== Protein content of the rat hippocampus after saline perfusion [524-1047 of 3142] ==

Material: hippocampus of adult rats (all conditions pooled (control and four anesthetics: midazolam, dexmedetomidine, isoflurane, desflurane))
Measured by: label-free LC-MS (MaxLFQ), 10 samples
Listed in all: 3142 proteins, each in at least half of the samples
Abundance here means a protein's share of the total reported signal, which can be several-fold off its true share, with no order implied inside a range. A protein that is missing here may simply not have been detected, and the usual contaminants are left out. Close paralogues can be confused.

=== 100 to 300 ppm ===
6430548M08Rikl [D4A3C2]; A0A0G2K3Q5; A0A0G2K8K0; Abi1 [Q9QZM5]; Abr [A0A0G2JTR4]; Acaa2 [P13437]; Acad9 [B1WC61]; Acadl [P15650]; Acat2 [Q5XI22]; Aco1 [Q63270].
Acot9 [Q5U2X8]; Acsbg1 [Q924N5]; Acsf2 [Q499N5]; Actr1b [B2RYJ7]; Acy1a [Q6AYS7]; Adam22 [M0R5P8]; Adap1 [A0A0G2K7U5]; Add3 [Q62847]; Adh5 [P12711]; Afg3l2 [F1LN92].
Agl [D4AEH9]; Ahsa1 [B0BN63]; Akap12 [Q5QD51]; Akr7a2 [Q8CG45]; Alcam [O35112]; Aldh1a1 [P51647]; Aldh1b1 [Q66HF8]; Aldh1l1 [P28037]; Aldh7a1 [Q64057]; Aldh9a1 [Q9JLJ3].
Alg2 [G3V6U3]; Ank3 [A0A0G2K2B9]; Ankrd24 [D3ZCC5]; Anlnl1 [M0R9N8]; Anp32a [P49911]; Anxa3 [P14669]; Ap2s1 [P62744]; Ap3m2 [P53678]; Apoo [M0R7G4]; Arhgap1 [D4A6C5].
Arl8a [D3ZPP2]; Arpc3 [B2GV73]; Arpc4 [B2RZ72]; Arpc5l [A1L108]; Atp1b3 [Q63377]; Atp5f1e [P29418]; Atp6v0c [P63081]; Atp6v1f [P50408]; Atp8a1 [F1LUT4]; Bag5 [Q5QJC9].
Bcas1 [Q3ZB98]; Blmh [P70645]; Blvrb [B5DF65]; Bpnt1 [Q9Z1N4]; Bsg [P26453]; Cacna2d1 [P54290]; Cadm1 [Q6AYP5]; Cadm4 [Q1WIM1]; Calb1 [P07171]; Capns1 [Q64537].
Capza1 [B2GUZ5]; Cask [Q62915]; Caskin1 [Q8VHK2]; Cbr1 [P47727]; Cbs [P32232]; Cd47 [P97829]; Cd59 [P27274]; Cdc37 [Q63692]; Cdh13 [Q8R490]; Cds2 [Q91XU8].
Cend1 [Q5FVI4]; Chchd3 [D3ZUX5]; Ckap5 [F1M949]; Clasp2 [Q99JD4]; Cldn11 [Q99P82]; Clic4 [Q9Z0W7]; Clip2 [O55156]; Cmpk1 [Q4KM73]; Cntn2 [P22063]; Cops2 [P61203].
Cops3 [Q68FW9]; Cops4 [Q68FS2]; Coro1a [Q91ZN1]; Coro1b [O89046]; Coro1c [G3V624]; Cotl1 [B0BNA5]; Cox7a2 [P35171]; Cpe [P15087]; Cplx1 [P63041]; Cpne6 [D4ACG7].
Crip2 [P36201]; Cryab [P23928]; Cse1l [D3ZPR0]; Csnk2a1 [P19139]; Csnk2b [P67874]; Cst3 [P14841]; Cstb [P01041]; Ctbp1 [Q9Z2F5]; Ctnna1 [Q5U302]; Ctnna2 [D4A6H8].
Ctnnd2 [F1M787]; Ctsb [P00787]; Ctsd [P24268]; Cttn [Q66HL2]; Cyb5r3 [P20070]; Cyfip1 [D4A8H8]; Dbnl [Q9JHL4]; Dclk1 [A0A1W2Q6Q2]; Ddah2 [Q6MG60]; Ddb1 [Q9ESW0].
Ddx1 [Q641Y8]; Ddx39b/Ddx39a [Q63413]; Ddx3y [A0A0G2K719]; Ddx5 [Q6AYI1]; Dhx9 [D4A9D6]; Dlg1 [Q62696]; Dnaja1 [P63036]; Dnaja2 [O35824]; Dnajc11 [B1WBY5]; Dnajc5 [P60905].
Dnpep [Q4V8H5]; Dpp3 [O55096]; Dusp3 [A0A0G2K3I9]; Dync1i1 [Q63100]; Dync1li1 [Q9QXU8]; Dync1li2 [Q62698]; Dynll1 [P63170]; Dynlrb1 [P62628]; Echs1 [P14604]; Eef1b2 [A6IPG1].
Eef1d [Q68FR9]; Efr3b [F1LTW9]; Eif4h [Q5XI72]; Enpp6 [B0BND0]; Epn1 [O88339]; Eps15l1 [D3ZJR1]; Erc2 [Q8K3M6]; Erp29 [P52555]; Esd [B0BNE5]; Etfa [P13803].
Etfb [Q68FU3]; Ezr [P31977]; Fabp3 [P07483]; Fabp5 [P55053]; Fabp7 [P55051]; Fah [P25093]; Fbxo2 [G3V774]; Fkbp4 [Q9QVC8]; Folh1 [P70627]; Fxyd6 [Q91XV6].
G6pdx [P05370]; Gad1 [P18088]; Gars1 [Q5I0G4]; Gdap1 [D4A5X7]; Gdap1l1 [B4F774]; Gdpd2 [D3Z9K9]; Ggt7 [Q99MZ4]; Git1 [Q9Z272]; Glod4 [Q5I0D1]; GLTP [B0BNM9].
Gmfb [Q63228]; Gnai1 [P10824]; Gnas [P63095]; Gnaz [P19627]; Gnb5 [P62882]; Gng10 [Q3KRE3]; Gng12 [G3V6P8]; Gng3 [G3V8K2]; Gng7 [P43425]; Gpd1l [D3ZAP9].
Gpd2 [P35571]; Gpm6b [A0A0G2JZB8]; Gpr158 [D4A6L0]; Grb2 [P62994]; Gria2 [F1LNE4]; Gsk3a [P18265]; Gstm5 [Q9Z1B2]; Gsto1 [Q9Z339]; Gstt3 [D3Z8I7]; H1-0 [P43278].
Hadhb [Q60587]; Hagh [O35952]; Hapln4 [D3Z9H2]; Hepacam [D3ZEI4]; Hibadh [P29266]; Hmgb1 [P63159]; Hmox2 [P23711]; Hnrnpa0 [F1M3H8]; Hnrnpd [Q9JJ54]; Hnrnph1 [Q8VHV7].
Hnrnpl [F1LQ48]; Hnrnpm [Q62826]; Hnrnpr [Q566E4]; Homer1 [Q9Z214]; Hpcal4 [P35332]; Hras [P20171]; Hyou1 [Q63617]; Iars2 [A0A0G2K261]; Icam5 [D4A435]; Idh1 [P41562].
Ipo5 [D4A781]; Ipo7 [D4AE96]; Iqsec1 [A0A0G2JUG7]; Itih3 [Q63416]; Itpa [D3ZW55]; Itpr1 [P29994]; Ivd [P12007]; Kcna2 [P63142]; Kif21a [D3ZYN2]; Kif2a [Q9WV63].
Kif5c [P56536]; Klc1 [P37285]; L1cam [Q05695]; Lancl1 [Q9QX69]; Lancl2 [Q68FQ9]; Lgalsl [B4F7A3]; Lgi1 [Q8K4Y5]; Lgi3 [D3ZN61]; Lmna [P48679]; Lmnb1 [P70615].
LOC683884 [D3ZF13]; Lonp1 [Q924S5]; Lrp1 [G3V928]; Lrpprc [Q5SGE0]; Lta4h [P30349]; Ly6h [F1LNW6]; Lypla2 [Q9QYL8]; Macroh2a1 [Q02874]; Maob [P19643]; Map1lc3a [Q6XVN8].
Map2k4 [F1LP57]; Mapk3 [P21708]; Mapre2 [Q3B8Q0]; Me1 [P13697]; Mt-co1 [P05503]; Mt-nd1 [P03889]; Mt-nd4 [P05508]; Mt-nd5 [P11661]; Mtch2 [A0A0G2K459]; Mthfd1 [P27653].
Mthfd1l [B2GUZ3]; Mtpn [P62775]; Myh9 [Q62812]; Myl12b/Rlc-a [P18666]; Myl6 [Q64119]; Myo18a [D3ZFD0]; Myo6 [D4A5I9]; Nap1l4 [Q5U2Z3]; Nars1 [F1LPV0]; Naxe [B0BNM1].
Ncam2 [F1M8G9]; Ncl [P13383]; Ndrg1 [Q6JE36]; Ndrg3 [Q6AYR2]; Ndrg4 [Q9Z2L9]; Ndufa12 [F1LXA0]; Ndufa13 [D3ZE15]; Ndufa2 [D3ZS58]; Ndufa6 [D4A3V2]; Ndufa7 [A9UMV9].
Ndufb4 [F1LPG5]; Ndufb5 [D4A565]; Ndufb7 [D3ZLT1]; Ndufb8 [B2RYS8]; Ndufb9 [B2RYW3]; Ndufc2 [Q5PQZ9]; Ndufs5 [B5DEL8]; Ndufs7 [Q5RJN0]; Ndufs8 [B0BNE6]; Necap1 [P69682].
Negr1 [Q9Z0J8]; Nipsnap2 [Q5RK08]; Nnt [Q5BJZ3]; Npm1 [P13084]; Nrxn1 [Q63372]; Nsfl1c [O35987]; Ntm [Q62718]; Nudc [Q63525]; Nutf2 [P61972]; Oat [P04182].
Ogt [P56558]; Opcml [P32736]; P4hb [P04785]; Pabpc1 [Q9EPH8]; Pacs1 [O88588]; Padi2 [P20717]; Pafah1b1 [P63004]; Pak1 [P35465]; Pak3 [Q62829]; Pclo [Q9JKS6].
Pcyox1 [Q99ML5]; Pdcd6ip [Q9QZA2]; Pde1b [Q01066]; Pdhx [A0A0G2JZH8]; Pdia6 [Q63081]; Pdxp [Q8VD52]; Pfn2 [Q9EPC6]; Pgd [P85968]; Pgm2l1 [D3Z955]; Pgrmc1 [P70580].
Phf24 [D3ZB78]; Phyhip [Q568Z9]; Pi4ka [O08662]; Pin1 [B0BNL2]; Pip5k1c [F1M8H6]; Pls3 [Q63598]; Plxna4 [D3ZES7]; Pnp [P85973]; Por [P00388]; Ppa1 [F7EPH4].
Ppa2 [D4A830]; Ppfia3 [Q91Z79]; Ppib [P24368]; Ppm1e [Q80Z30]; Ppme1 [Q4FZT2]; Ppp1ca [P62138]; Ppp1r1b [Q6J4I0]; Ppp2r2a [P36876]; Ppp2r4 [B2RYQ2]; Ppp2r5d [F1MAA3].
Ppp3cb [A0A0G2K7T5]; Ppp5c [P53042]; Ppt1 [P45479]; Prepl [Q5HZA6]; Prkar1a [P09456]; Prkar2a [P12368]; Prkce [P09216]; Prkcsh [B1WC34]; Prnp [P13852]; Prps1 [P60892].
Psd3 [D4A404]; Psma1 [P18420]; Psma2 [P17220]; Psma3 [P18422]; Psma4 [P21670]; Psma5 [P34064]; Psma6 [P60901]; Psma7 [P48004]; Psmb1 [P18421]; Psmb5 [P28075].
Psmc4 [Q63570]; Psmc5 [P62198]; Psmc6 [G3V6W6]; Psmd1 [O88761]; Psmd11 [F1LMZ8]; Psmd13 [B0BN93]; Psmd2 [Q4FZT9]; Ptges3 [P83868]; Ptgr2 [Q5BK81]; Ptpn11 [P41499].
Ptprd [M0RB22]; Pura [P86252]; Rab11fip5 [A0A0G2K4A0]; Rab18 [Q5EB77]; Rab1b [P10536]; Rab3c [P62824]; Rab4b [P51146]; Rab5c [B0BNK1]; Rack1 [P63245]; Rad23b [Q4KMA2].
Rala [P63322]; Ranbp1 [D4A2G9]; Rap1gap [F1LV89]; Rap2b [P61227]; Rcn2 [Q62703]; Reep5 [B2RZ37]; Rgs7 [P49803]; Rhob [P62747]; Rhog [Q32PX6]; Rnf14 [Q3ZAU6].
Rnh1 [P29315]; Rnpep [O09175]; Rock2 [Q62868]; Rpl10 [Q6PDV7]; Rpl10a [P62907]; Rpl3 [P21531]; Rpl4 [P50878]; Rpl7 [P05426]; Rpl7a [P62425]; Rplp0 [P19945].
Rplp2 [P02401]; Rpn1 [P07153]; Rps12 [P63324]; Rps13 [P62278]; Rps18 [P62271]; Rps2 [P27952]; Rps3 [P62909]; Rps3a [P49242]; Rps4x [P62703]; Rps7 [P62083].
Rps8 [P62243]; Rps9 [P29314]; Rpsa [P38983]; Rtcb [Q6AYT3]; Samm50 [Q6AXV4]; Sars1 [Q6P799]; Scamp1 [P56603]; Scamp5 [Q9JKE3]; Sccpdh [Q6AY30]; Scg2 [P10362].
Scn2a [P04775]; Scp2 [P11915]; Sec14l2 [Q5EBD0]; Septin6 [B5DFG5]; Septin9 [F1LN75]; Set [Q63945]; Sfxn1 [Q63965]; Sfxn5 [Q8CFD0]; Sgip1 [P0DJJ3]; Sgta [O70593].
Sh3bgrl3 [B2RZ27]; Slc12a2 [E9PTX9]; Slc17a6 [G3V851]; Slc17a7 [Q62634]; Slc27a1 [P97849]; Slc2a3 [Q07647]; Slc44a1 [Q8VII6]; Slc4a10 [Q80ZA5]; Slc6a1 [P23978]; Slc6a17 [P31662].
Slc8a1 [Q01728]; St13 [P50503]; Sugt1 [B0BN85]; Syngr1 [Q62876]; Syngr3 [D4ABK1]; Syt2 [P29101]; Taldo1 [Q9EQS0]; Tceal6 [M0RBL8]; Thop1 [P24155]; Tmod2 [P70566].
Tnik [A0A0G2K490]; Tom1l2 [A0A0G2K9L2]; Tpm1 [P04692]; Tpp2 [Q64560]; Tppp3 [Q5PPN5]; Tpt1 [P63029]; Trap1 [Q5XHZ0]; Trim2 [D3ZQG6]; Tst [P24329]; Ttyh1 [P0C5X8].
Txnl1 [Q920J4]; Txnrd1 [O89049]; Ube2o [F1M403]; Ube2v1 [D3ZFY8]; Ugp2 [Q4V8I9]; Usp14 [A0A0G2JVV5]; Usp9x [A0A0G2K2C7]; Vamp1 [Q63666]; Vapb [Q9Z269]; Vars1 [Q04462].
Vcl [P85972]; Vps26b [B1WBS4]; Vps29 [B2RZ78]; Wars1 [Q6P7B0]; Wasf1 [Q5BJU7]; Wdr37 [D3ZQ02]; Xpnpep1 [O54975]; Xpo1 [Q80U96]; Yars1 [Q4KM49]; Ykt6 [Q5EGY4].

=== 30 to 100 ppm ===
Acp1 [P41498]; Adam23 [D3ZT36]; Ahnak [A0A0G2JU96]; Ak4 [Q9WUS0]; Aspa [Q9R1T5]; Atp5if1 [Q03344]; Cab39 [A0A0G2JZH0]; Diras2 [D3ZHX3]; Eea1 [F1LUA1]; Elob [P62870]; Enoph1 [Q5PPH0]; Epm2aip1 [F1M471]; Etfdh [Q6UPE1]; Fus [Q5PQK2]; Get3 [G3V9T7]; Gmpr [Q9Z244]; Gstz1 [P57113]; Hacd3 [D4ABI7]; Hapln2 [Q9ESM2]; Hebp1 [B4F7C7].
Hgs [Q9JJ50]; Hsd17b4 [P97852]; Itsn1 [Q9WVE9]; Kif1a [F1M4A4]; Lgals1 [P11762]; Mpp2 [D3ZAA9]; Mtx2 [Q5U1Z9]; Nceh1 [B2GV54]; Ndufb11 [D4A7L4]; Nrgn [Q04940]; Pcdh1 [A0A0G2K6T9]; Pck2 [F1LQJ7]; Pex5l [Q925N3]; Pfas [D4AB17]; Prdx4 [Q9Z0V5]; Prep [O70196]; Prpsap2 [O08618]; Prrt2 [D3ZFB6]; Psmb3 [P40112]; Psmc2 [Q63347].
Psmc3 [Q63569]; Psmd3 [Q5U2S7]; Psmd7 [D4AEH3]; Rasal1 [D3ZHY9]; Relch [D3ZJ01]; Rida [P52759]; Rogdi [Q4V7D2]; Rpl5 [P09895]; Rps19 [P17074]; Sacm1l [Q9ES21]; Sbf1 [M0RAP5]; Sec31a [Q9Z2Q1]; Shank3 [Q9JLU4]; Slc2a1 [P11167]; Snd1 [Q66X93]; Sptbn4 [A0A0G2K677]; Sri [B0BNJ1]; Stx12 [G3V7P1]; Sult4a1 [P63047]; Synpo [Q9Z327].
Tagln [P31232]; Tprg1l [A8WCF8]; Ubqln2 [D4AA63]; Uchl3 [Q91Y78].